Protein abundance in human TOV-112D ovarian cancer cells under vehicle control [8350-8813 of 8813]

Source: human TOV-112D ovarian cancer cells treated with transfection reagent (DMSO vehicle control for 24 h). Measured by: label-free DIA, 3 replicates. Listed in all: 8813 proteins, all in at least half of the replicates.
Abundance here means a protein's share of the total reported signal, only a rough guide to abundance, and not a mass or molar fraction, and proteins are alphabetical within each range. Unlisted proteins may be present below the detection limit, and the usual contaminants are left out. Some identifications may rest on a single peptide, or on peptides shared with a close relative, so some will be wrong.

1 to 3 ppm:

| Gene | Name |
| --- | --- |
| ABHD13 | Protein ABHD13 |
| ABHD4 | (Lyso)-N-acylphosphatidylethanolamine lipase |
| ACTMAP | Actin maturation protease |
| ADCK5 | Uncharacterized aarF domain-containing protein kinase 5 |
| AGFG2 | Arf-GAP domain and FG repeat-containing protein 2 |
| AKIRIN1 | Akirin-1 |
| ANAPC11 | Anaphase-promoting complex subunit 11 |
| ARHGAP45 | Rho GTPase-activating protein 45 |
| ARSD | Arylsulfatase D |
| ATP13A2 | Polyamine-transporting ATPase 13A2 |
| ATP5IF1 | ATPase inhibitor, mitochondrial |
| ATP8A1 | Phospholipid-transporting ATPase IA |
| ATP8B2 | Phospholipid-transporting ATPase ID |
| ATXN7L1 | Ataxin-7-like protein 1 |
| BDP1 | Transcription factor TFIIIB component B'' homolog |
| BGN | Biglycan |
| BICRAL | BRD4-interacting chromatin-remodeling complex-associated protein-like |
| BMP7 | Bone morphogenetic protein 7 |
| C1QL4 | Complement C1q-like protein 4 |
| C2CD2L | Phospholipid transfer protein C2CD2L |
| C4orf46 | Renal cancer differentiation gene 1 protein |
| C8orf76 | Uncharacterized protein C8orf76 |
| CA12 | Carbonic anhydrase 12 |
| CABLES2 | CDK5 and ABL1 enzyme substrate 2 |
| CAPRIN2 | Caprin-2 |
| CCSAP | Centriole, cilia and spindle-associated protein |
| CD82 | CD82 antigen |
| CDK10 | Cyclin-dependent kinase 10 |
| CDK2AP2 | Cyclin-dependent kinase 2-associated protein 2 |
| CEP57L1 | Centrosomal protein CEP57L1 |
| CEP95 | Centrosomal protein of 95 kDa |
| CERK | Ceramide kinase |
| CERS4 | Ceramide synthase 4 |
| CERS5 | Ceramide synthase 5 |
| CES2 | Cocaine esterase |
| CGRRF1 | Cell growth regulator with RING finger domain protein 1 |
| CHGB | Secretogranin-1 |
| CHST3 | Carbohydrate sulfotransferase 3 |
| CHST6 | Carbohydrate sulfotransferase 6 |
| CHST7 | Carbohydrate sulfotransferase 7 |
| CLMN | Calmin |
| CNTFR | Ciliary neurotrophic factor receptor subunit alpha |
| COL1A2 | Collagen alpha-2(I) chain |
| COQ2 | 4-hydroxybenzoate polyprenyltransferase, mitochondrial |
| CPAP | Centrosomal P4.1-associated protein |
| CRY2 | Cryptochrome-2 |
| CTH | Cystathionine gamma-lyase |
| CTSO | Cathepsin O |
| CYB561D2 | Transmembrane reductase CYB561D2 |
| CYP4F22 | Ultra-long-chain fatty acid omega-hydroxylase |
| DAZAP2 | DAZ-associated protein 2 |
| DCAF17 | DDB1- and CUL4-associated factor 17 |
| DCLRE1C | Protein artemis |
| DEF8 | Differentially expressed in FDCP 8 homolog |
| DGKQ | Diacylglycerol kinase theta |
| DIPK1B | Divergent protein kinase domain 1B |
| DLG4 | Disks large homolog 4 |
| DNAJC18 | DnaJ homolog subfamily C member 18 |
| DPF1 | Zinc finger protein neuro-d4 |
| DPY19L3 | Protein C-mannosyl-transferase DPY19L3 |
| DUSP15 | Dual specificity protein phosphatase 15 |
| DUSP9 | Dual specificity protein phosphatase 9 |
| E2F7 | Transcription factor E2F7 |
| EGFL7 | Epidermal growth factor-like protein 7 |
| ENPP5 | Ectonucleotide pyrophosphatase/phosphodiesterase family member 5 |
| ERO1B | ERO1-like protein beta |
| ERVFRD-1 | Syncytin-2 |
| ESCO1 | N-acetyltransferase ESCO1 |
| ETAA1 | Ewing's tumor-associated antigen 1 |
| EXT1 | Exostosin-1 |
| F3 | Tissue factor |
| FAM117A | Protein FAM117A |
| FAM174A | Membrane protein FAM174A |
| FANCM | Fanconi anemia group M protein |
| FASTK | Fas-activated serine/threonine kinase |
| FBXL2 | F-box/LRR-repeat protein 2 |
| FBXO44 | F-box only protein 44 |
| FBXW9 | F-box/WD repeat-containing protein 9 |
| FGGY | FGGY carbohydrate kinase domain-containing protein |
| GBP4 | Guanylate-binding protein 4 |
| GFPT2 | Glutamine--fructose-6-phosphate aminotransferase [isomerizing] 2 |
| GHDC | GH3 domain-containing protein |
| GLI4 | Zinc finger protein GLI4 |
| GPANK1 | G patch domain and ankyrin repeat-containing protein 1 |
| GPRASP3 | G protein-coupled receptor associated sorting protein 3 |
| GPRC5B | G-protein coupled receptor family C group 5 member B |
| GPX3 | Glutathione peroxidase 3 |
| GUCY1A1 | Guanylate cyclase soluble subunit alpha-1 |
| HDAC5 | Histone deacetylase 5 |
| HIGD2A | HIG1 domain family member 2A, mitochondrial |
| HLA-DMA | HLA class II histocompatibility antigen, DM alpha chain |
| HOMEZ | Homeobox and leucine zipper protein Homez |
| HSF4 | Heat shock factor protein 4 |
| HSPA12A | Heat shock 70 kDa protein 12A |
| IFI44L | Interferon-induced protein 44-like |
| IFT46 | Intraflagellar transport protein 46 homolog |
| IFT80 | Intraflagellar transport protein 80 homolog |
| IKBKE | Inhibitor of nuclear factor kappa-B kinase subunit epsilon |
| IKZF2 | Zinc finger protein Helios |
| INTU | Protein inturned |
| IQSEC2 | IQ motif and SEC7 domain-containing protein 2 |
| IRAG2 | Inositol 1,4,5-triphosphate receptor associated 2 |
| JAKMIP1 | Janus kinase and microtubule-interacting protein 1 |
| JDP2 | Jun dimerization protein 2 |
| JMJD7 | Bifunctional peptidase and (3S)-lysyl hydroxylase JMJD7 |
| JRKL | Jerky protein homolog-like |
| JUN | Transcription factor Jun |
| KBTBD8 | Kelch repeat and BTB domain-containing protein 8 |
| KCNQ2 | Potassium voltage-gated channel subfamily KQT member 2 |
| KDM4D | Lysine-specific demethylase 4D |
| KDM6B | Lysine-specific demethylase 6B |
| KLHL28 | Kelch-like protein 28 |
| KMT2E | Inactive histone-lysine N-methyltransferase 2E |
| LCORL | Ligand-dependent nuclear receptor corepressor-like protein |
| LITAF | Lipopolysaccharide-induced tumor necrosis factor-alpha factor |
| LPIN1 | Phosphatidate phosphatase LPIN1 |
| LRRC45 | Leucine-rich repeat-containing protein 45 |
| LRRK2 | Leucine-rich repeat serine/threonine-protein kinase 2 |
| LZTR1 | Leucine-zipper-like transcriptional regulator 1 |
| MAF1 | Repressor of RNA polymerase III transcription MAF1 homolog |
| MAFF | Transcription factor MafF |
| MANBAL | Protein MANBAL |
| MEGF8 | Multiple epidermal growth factor-like domains protein 8 |
| MFSD14A | Hippocampus abundant transcript 1 protein |
| MGAT4B | Alpha-1,3-mannosyl-glycoprotein 4-beta-N-acetylglucosaminyltransferase B |
| MICU3 | Calcium uptake protein 3, mitochondrial |
| MIGA2 | Mitoguardin 2 |
| MIIP | Migration and invasion-inhibitory protein |
| MMP11 | Stromelysin-3 |
| MOSPD3 | Motile sperm domain-containing protein 3 |
| MUTYH | Adenine DNA glycosylase |
| MYORG | Myogenesis-regulating glycosidase |
| MYPOP | Myb-related transcription factor, partner of profilin |
| NACC2 | Nucleus accumbens-associated protein 2 |
| NAIF1 | Nuclear apoptosis-inducing factor 1 |
| NBEA | Neurobeachin |
| NECAB3 | N-terminal EF-hand calcium-binding protein 3 |
| NEK6 | Serine/threonine-protein kinase Nek6 |
| NEMP2 | Nuclear envelope integral membrane protein 2 |
| NINJ1 | Ninjurin-1 |
| NIPSNAP3B | Protein NipSnap homolog 3B |
| NPDC1 | Neural proliferation differentiation and control protein 1 |
| NPRL2 | GATOR1 complex protein NPRL2 |
| NPTX1 | Neuronal pentraxin-1 |
| NR0B2 | Nuclear receptor subfamily 0 group B member 2 |
| NR1H2 | Oxysterols receptor LXR-beta |
| OCC1 | Overexpressed in colon carcinoma 1 protein |
| OLFML2A | Olfactomedin-like protein 2A |
| OTX1 | Homeobox protein OTX1 |
| P3H2 | Prolyl 3-hydroxylase 2 |
| PABIR2 | PABIR family member 2 |
| PARD6A | Partitioning defective 6 homolog alpha |
| PCDHA6 | Protocadherin alpha-6 |
| PER1 | Period circadian protein homolog 1 |
| PEX12 | Peroxisome assembly protein 12 |
| PIGP | Phosphatidylinositol N-acetylglucosaminyltransferase subunit P |
| PIK3CD | Phosphatidylinositol 4,5-bisphosphate 3-kinase catalytic subunit delta isoform |
| PIP5K1C | Phosphatidylinositol 4-phosphate 5-kinase type-1 gamma |
| PLEKHA7 | Pleckstrin homology domain-containing family A member 7 |
| PLEKHM3 | Pleckstrin homology domain-containing family M member 3 |
| PLK4 | Serine/threonine-protein kinase PLK4 |
| PMS2P11 | Putative postmeiotic segregation increased 2-like protein 11 |
| POLK | DNA polymerase kappa |
| PPDPF | Pancreatic progenitor cell differentiation and proliferation factor |
| PRDM4 | PR domain zinc finger protein 4 |
| PRIMPOL | DNA-directed primase/polymerase protein |
| PRKG1 | cGMP-dependent protein kinase 1 |
| PRRX1 | Paired mesoderm homeobox protein 1 |
| PTGS2 | Prostaglandin G/H synthase 2 |
| PWWP3A | PWWP domain-containing DNA repair factor 3A |
| RASA4B/RASA4 | Ras GTPase-activating protein 4B |
| RETREG1 | Reticulophagy regulator 1 |
| RGPD8 | RANBP2-like and GRIP domain-containing protein 8 |
| RHOBTB3 | Rho-related BTB domain-containing protein 3 |
| RILP | Rab-interacting lysosomal protein |
| RIMKLB | Beta-citrylglutamate synthase B |
| RIN3 | Ras and Rab interactor 3 |
| RITA1 | RBPJ-interacting and tubulin-associated protein 1 |
| RNASE4 | Ribonuclease 4 |
| RNF216 | E3 ubiquitin-protein ligase RNF216 |
| ROGDI | Protein rogdi homolog |
| RPAIN | RPA-interacting protein |
| RPS6KA6 | Ribosomal protein S6 kinase alpha-6 |
| RTKN2 | Rhotekin-2 |
| RUSC2 | AP-4 complex accessory subunit RUSC2 |
| SAYSD1 | SAYSvFN domain-containing protein 1 |
| SBNO2 | Protein strawberry notch homolog 2 |
| SCMH1 | Polycomb protein SCMH1 |
| SDCCAG8 | Serologically defined colon cancer antigen 8 |
| SH2D5 | SH2 domain-containing protein 5 |
| SHB | SH2 domain-containing adapter protein B |
| SIRT4 | NAD-dependent protein lipoamidase sirtuin-4, mitochondrial |
| SLC16A10 | Monocarboxylate transporter 10 |
| SLC35D2 | Nucleotide sugar transporter SLC35D2 |
| SLC39A7 | Zinc transporter SLC39A7 |
| SLC41A2 | Solute carrier family 41 member 2 |
| SLC45A4 | Solute carrier family 45 member 4 |
| SLC48A1 | Heme transporter HRG1 |
| SLC4A11 | Solute carrier family 4 member 11 |
| SLC6A15 | Sodium-dependent neutral amino acid transporter B(0)AT2 |
| SLF1 | SMC5-SMC6 complex localization factor protein 1 |
| SMIM10L1 | Small integral membrane protein 10-like protein 1 |
| SP4 | Transcription factor Sp4 |
| SPDEF | SAM pointed domain-containing Ets transcription factor |
| SPRED1 | Sprouty-related, EVH1 domain-containing protein 1 |
| SPSB2 | SPRY domain-containing SOCS box protein 2 |
| SS18L2 | SS18-like protein 2 |
| ST3GAL4 | CMP-N-acetylneuraminate-beta-galactosamide-alpha-2,3-sialyltransferase 4 |
| STK36 | Serine/threonine-protein kinase 36 |
| SULT1A1/SULT1A2 | Sulfotransferase 1A1 |
| SUPT20HL2/SUPT20HL1 | Transcription factor SPT20 homolog-like 2 |
| SWI5 | DNA repair protein SWI5 homolog |
| TAF12 | Transcription initiation factor TFIID subunit 12 |
| TBRG1 | Transforming growth factor beta regulator 1 |
| TEAD2 | Transcriptional enhancer factor TEF-4 |
| TEF | Thyrotroph embryonic factor |
| TENM2 | Teneurin-2 |
| TENT4A | Terminal nucleotidyltransferase 4A |
| THRA | Thyroid hormone receptor alpha |
| TMCO6 | Transmembrane and coiled-coil domain-containing protein 6 |
| TMEFF1 | Tomoregulin-1 |
| TMEM141 | Transmembrane protein 141 |
| TMEM187 | Transmembrane protein 187 |
| TMEM222 | Transmembrane protein 222 |
| TMEM254 | Transmembrane protein 254 |
| TNIP2 | TNFAIP3-interacting protein 2 |
| TPCN1 | Two pore channel protein 1 |
| TPGS2 | Tubulin polyglutamylase complex subunit 2 |
| TSPAN15 | Tetraspanin-15 |
| TSPAN33 | Tetraspanin-33 |
| TTC7A | Tetratricopeptide repeat protein 7A |
| UBE2W | Ubiquitin-conjugating enzyme E2 W |
| UGCG | Ceramide glucosyltransferase |
| UHMK1 | Serine/threonine-protein kinase Kist |
| USB1 | U6 snRNA phosphodiesterase 1 |
| USP35 | Ubiquitin carboxyl-terminal hydrolase 35 |
| USP45 | Ubiquitin carboxyl-terminal hydrolase 45 |
| USP51 | Ubiquitin carboxyl-terminal hydrolase 51 |
| VAMP1 | Vesicle-associated membrane protein 1 |
| WHAMM | WASP homolog-associated protein with actin, membranes and microtubules |
| WTIP | Wilms tumor protein 1-interacting protein |
| XRCC2 | DNA repair protein XRCC2 |
| ZBTB3 | Zinc finger and BTB domain-containing protein 3 |
| ZBTB48 | Zinc finger and BTB domain-containing protein 48 |
| ZC3H12A | Endoribonuclease ZC3H12A |
| ZEB1 | Zinc finger E-box-binding homeobox 1 |
| ZFP37 | Zinc finger protein 37 homolog |
| ZMAT2 | Zinc finger matrin-type protein 2 |
| ZNF121 | Zinc finger protein 121 |
| ZNF280B | Zinc finger protein 280B |
| ZNF282 | Zinc finger protein 282 |
| ZNF3 | Zinc finger protein 3 |
| ZNF316 | Zinc finger protein 316 |
| ZNF317 | Zinc finger protein 317 |
| ZNF335 | Zinc finger protein 335 |
| ZNF337 | Zinc finger protein 337 |
| ZNF358 | Zinc finger protein 358 |
| ZNF367 | Zinc finger protein 367 |
| ZNF414 | Zinc finger protein 414 |
| ZNF446 | Zinc finger protein 446 |
| ZNF611 | Zinc finger protein 611 |
| ZNF653 | Zinc finger protein 653 |
| ZNF711 | Zinc finger protein 711 |
| ZNF892 | Zinc finger protein 892 |
| ZXDA/ZXDB | Zinc finger X-linked protein ZXDA |

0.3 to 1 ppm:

| Gene | Name |
| --- | --- |
| AIRIM | AFG2-interacting ribosome maturation factor |
| ALDH1A3 | Retinaldehyde dehydrogenase 3 |
| AMIGO3 | Amphoterin-induced protein 3 |
| ANKH | Mineralization regulator ANKH |
| ANKRD13B | Ankyrin repeat domain-containing protein 13B |
| ARHGDIB | Rho GDP-dissociation inhibitor 2 |
| ARL16 | ADP-ribosylation factor-like protein 16 |
| ARVCF | Splicing regulator ARVCF |
| ASIC1 | Acid-sensing ion channel 1 |
| ASPHD2 | Aspartate beta-hydroxylase domain-containing protein 2 |
| ATF7IP2 | Activating transcription factor 7-interacting protein 2 |
| B3GNT9 | UDP-GlcNAc:betaGal beta-1,3-N-acetylglucosaminyltransferase 9 |
| BTN3A2 | Butyrophilin subfamily 3 member A2 |
| C12orf60 | Uncharacterized protein C12orf60 |
| C14orf93 | Uncharacterized protein C14orf93 |
| C18orf32 | UPF0729 protein C18orf32 |
| C1orf216 | UPF0500 protein C1orf216 |
| CALCRL | Calcitonin gene-related peptide type 1 receptor |
| CAMKV | CaM kinase-like vesicle-associated protein |
| CCDC18 | Coiled-coil domain-containing protein 18 |
| CCDC61 | Centrosomal protein CCDC61 |
| CCSER1 | Serine-rich coiled-coil domain-containing protein 1 |
| CDC42SE2 | CDC42 small effector protein 2 |
| CEP85L | Centrosomal protein of 85 kDa-like |
| CFD | Complement factor D |
| CNK3/IPCEF1/CNKSR3 | CNK3/IPCEF1 fusion protein |
| CYS1 | Cystin-1 |
| DAAM1 | Disheveled-associated activator of morphogenesis 1 |
| DBF4B | Protein DBF4 homolog B |
| DCLRE1A | DNA cross-link repair 1A protein |
| DMTF1 | Cyclin-D-binding Myb-like transcription factor 1 |
| DNAH10 | Dynein axonemal heavy chain 10 |
| DNAH8 | Dynein axonemal heavy chain 8 |
| DNAJC25 | DnaJ homolog subfamily C member 25 |
| DYRK2 | Dual specificity tyrosine-phosphorylation-regulated kinase 2 |
| E2F1 | Transcription factor E2F1 |
| ECI2 | Enoyl-CoA delta isomerase 2 |
| ELAPOR2 | Endosome/lysosome-associated apoptosis and autophagy regulator family member 2 |
| ENOX2 | Ecto-NOX disulfide-thiol exchanger 2 |
| ERAP2 | Endoplasmic reticulum aminopeptidase 2 |
| F10 | Coagulation factor X |
| F2R | Proteinase-activated receptor 1 |
| FAM135B | Protein FAM135B |
| FAS | Tumor necrosis factor receptor superfamily member 6 |
| FAXC | Failed axon connections homolog |
| FBXL17 | F-box/LRR-repeat protein 17 |
| FBXL8 | F-box/LRR-repeat protein 8 |
| FOXA1 | Hepatocyte nuclear factor 3-alpha |
| FOXC1 | Forkhead box protein C1 |
| FRMD5 | FERM domain-containing protein 5 |
| FUOM | Fucose mutarotase |
| FZD3 | Frizzled-3 |
| GABARAP/GABARAPL1 | Gamma-aminobutyric acid receptor-associated protein |
| GK2 | Glycerol kinase 2 |
| GNB5 | Guanine nucleotide-binding protein subunit beta-5 |
| GPR155 | Lysosomal cholesterol signaling protein |
| HDAC10 | Polyamine deacetylase HDAC10 |
| HECA | Headcase protein homolog |
| HEY2 | Hairy/enhancer-of-split related with YRPW motif protein 2 |
| HSF2 | Heat shock factor protein 2 |
| ID4 | DNA-binding protein inhibitor ID-4 |
| IDUA | Alpha-L-iduronidase |
| INS-IGF2/INS | Insulin, isoform 2 |
| ITGB3 | Integrin beta-3 |
| KICS2 | KICSTOR subunit 2 |
| KIZ | Centrosomal protein kizuna |
| KLF10 | Krueppel-like factor 10 |
| KLF6 | Krueppel-like factor 6 |
| LIPT2 | Octanoyl-[acyl-carrier-protein]:protein N-octanoyltransferase LIPT2, mitochondrial |
| LOXL2 | Lysyl oxidase homolog 2 |
| LRRC34 | Leucine-rich repeat-containing protein 34 |
| LRRC58 | Leucine-rich repeat-containing protein 58 |
| MAGEF1 | Melanoma-associated antigen F1 |
| MAP3K15 | Mitogen-activated protein kinase kinase kinase 15 |
| MFAP2 | Microfibrillar-associated protein 2 |
| MFSD4B | Sodium-dependent glucose transporter 1 |
| MIB2 | E3 ubiquitin-protein ligase MIB2 |
| MICOS10 | MICOS complex subunit MIC10 |
| MINDY4 | Probable ubiquitin carboxyl-terminal hydrolase MINDY-4 |
| MKRN1 | E3 ubiquitin-protein ligase makorin-1 |
| MMRN1 | Multimerin-1 |
| MRPL36 | Large ribosomal subunit protein bL36m |
| MTF1 | Metal regulatory transcription factor 1 |
| MTRFR | Mitochondrial translation release factor in rescue |
| MYNN | Myoneurin |
| NAT9 | Alpha/beta-tubulin-N-acetyltransferase 9 |
| NBPF26/NBPF14 | NBPF family member NBPF26 |
| NDN | Necdin |
| NDUFAF8 | NADH dehydrogenase [ubiquinone] 1 alpha subcomplex assembly factor 8 |
| NFKBIA | NF-kappa-B inhibitor alpha |
| NHSL3 | NHS-like protein 3 |
| NOMO1 | BOS complex subunit NOMO1 |
| NRP2 | Neuropilin-2 |
| NUDT6 | Nucleoside diphosphate-linked moiety X motif 6 |
| NUDT7 | Peroxisomal coenzyme A diphosphatase NUDT7 |
| PAQR3 | Progestin and adipoQ receptor family member 3 |
| PITPNM2 | Membrane-associated phosphatidylinositol transfer protein 2 |
| PLA2G4A | Cytosolic phospholipase A2 |
| PLEKHO1 | Pleckstrin homology domain-containing family O member 1 |
| PLPP3 | Phospholipid phosphatase 3 |
| PMS2CL | Protein PMS2CL |
| POLQ | DNA polymerase theta |
| PPIP5K1 | Inositol hexakisphosphate and diphosphoinositol-pentakisphosphate kinase 1 |
| PPP1R12B | Protein phosphatase 1 regulatory subunit 12B |
| PPP1R35 | Protein phosphatase 1 regulatory subunit 35 |
| PREX1 | Phosphatidylinositol 3,4,5-trisphosphate-dependent Rac exchanger 1 protein |
| PRKCE | Protein kinase C epsilon type |
| PRR7 | Proline-rich protein 7 |
| PSEN2 | Presenilin-2 |
| PSMB10 | Proteasome subunit beta type-10 |
| RAC2 | Ras-related C3 botulinum toxin substrate 2 |
| RAD52 | DNA repair protein RAD52 homolog |
| RADIL | Ras-associating and dilute domain-containing protein |
| RBAK | RB-associated KRAB zinc finger protein |
| RFFL | E3 ubiquitin-protein ligase rififylin |
| RIMS2 | Regulating synaptic membrane exocytosis protein 2 |
| RMND5B | E3 ubiquitin-protein transferase RMND5B |
| RNF111 | E3 ubiquitin-protein ligase Arkadia |
| RNF138 | E3 ubiquitin-protein ligase RNF138 |
| RNF141 | RING finger protein 141 |
| RNF6 | E3 ubiquitin-protein ligase RNF6 |
| RPGR | X-linked retinitis pigmentosa GTPase regulator |
| S1PR5 | Sphingosine 1-phosphate receptor 5 |
| SELENOI | Ethanolaminephosphotransferase 1 |
| SETD5 | Histone-lysine N-methyltransferase SETD5 |
| SFN | 14-3-3 protein sigma |
| SIMC1 | SUMO-interacting motif-containing protein 1 |
| SIX1 | Homeobox protein SIX1 |
| SLC30A3 | Probable proton-coupled zinc antiporter SLC30A3 |
| SLC35E2B | Solute carrier family 35 member E2B |
| SLC38A3 | Sodium-coupled neutral amino acid transporter 3 |
| SLC38A6 | Solute carrier family 38 member 6 |
| SLC39A9 | Zinc transporter ZIP9 |
| SLC50A1 | Sugar transporter SWEET1 |
| SLC8A2 | Sodium/calcium exchanger 2 |
| SNAPC2 | snRNA-activating protein complex subunit 2 |
| SNRK | SNF-related serine/threonine-protein kinase |
| SNTB1 | Beta-1-syntrophin |
| SOS2 | Son of sevenless homolog 2 |
| SPATA2L | Spermatogenesis-associated protein 2-like protein |
| SPATC1L | Speriolin-like protein |
| SRPX | Sushi repeat-containing protein SRPX |
| TBX15 | T-box transcription factor TBX15 |
| TCHP | Trichoplein keratin filament-binding protein |
| TEX15 | Testis-expressed protein 15 |
| TGFBI | Transforming growth factor-beta-induced protein ig-h3 |
| TICAM1 | TIR domain-containing adapter molecule 1 |
| TMEM134 | Transmembrane protein 134 |
| TMEM143 | Transmembrane protein 143 |
| TMEM14A | Transmembrane protein 14A |
| TMEM14DP/TMEM14B | Transmembrane protein 14DP |
| TMEM44 | Transmembrane protein 44 |
| TNFRSF11B | Tumor necrosis factor receptor superfamily member 11B |
| TNFRSF8 | Tumor necrosis factor receptor superfamily member 8 |
| TRIB3 | Tribbles homolog 3 |
| TRIM23 | E3 ubiquitin-protein ligase TRIM23 |
| UBTD2 | Ubiquitin domain-containing protein 2 |
| UBXN11 | UBX domain-containing protein 11 |
| USP21 | Ubiquitin carboxyl-terminal hydrolase 21 |
| UTP14C | U3 small nucleolar RNA-associated protein 14 homolog C |
| WWC1 | Protein KIBRA |
| YDJC | Carbohydrate deacetylase |
| ZBTB12 | Zinc finger and BTB domain-containing protein 12 |
| ZFP14 | Zinc finger protein 14 homolog |
| ZHX2 | Zinc fingers and homeoboxes protein 2 |
| ZKSCAN4 | Zinc finger protein with KRAB and SCAN domains 4 |
| ZNF12 | Zinc finger protein 12 |
| ZNF185 | Zinc finger protein 185 |
| ZNF202 | Zinc finger protein 202 |
| ZNF32 | Zinc finger protein 32 |
| ZNF407 | Zinc finger protein 407 |
| ZNF513 | Zinc finger protein 513 |
| ZNF555 | Zinc finger protein 555 |
| ZNF566 | Zinc finger protein 566 |
| ZNF649 | Zinc finger protein 649 |
| ZNF692 | Zinc finger protein 692 |
| ZNF707 | Zinc finger protein 707 |
| ZNF805 | Zinc finger protein 805 |
| ZNF845 | Zinc finger protein 845 |
| ZNG1F | Zinc-regulated GTPase metalloprotein activator 1F |
| ZRSR2P1 | U2 small nuclear ribonucleoprotein auxiliary factor 35 kDa subunit-related protein 1 |
| ZYG11A | Protein zyg-11 homolog A |

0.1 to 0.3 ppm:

| Gene | Description |
| --- | --- |
| AFMID | Kynurenine formamidase |
| ALPK1 | Alpha-protein kinase 1 |
| BBS1 | BBSome complex member BBS1 |
| EFHC1 | EF-hand domain-containing protein 1 |
| ELOVL6 | Very long chain fatty acid elongase 6 |
| ERCC6L2 | DNA excision repair protein ERCC-6-like 2 |
| HBQ1 | Hemoglobin subunit theta-1 |
| KAT2B | Histone acetyltransferase KAT2B |
| KLHL17 | Kelch-like protein 17 |
| MAT1A | S-adenosylmethionine synthase isoform type-1 |
| ORMDL1 | ORM1-like protein 1 |
| PNMA6A | Paraneoplastic antigen-like protein 6A |
| RTL5 | Retrotransposon Gag-like protein 5 |
| SKI | Ski oncogene |
| TCTN1 | Tectonic-1 |
| USPL1 | SUMO-specific isopeptidase USPL1 |

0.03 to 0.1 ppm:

| Symbol | Protein name |
| --- | --- |
| ATG4D | Cysteine protease ATG4D |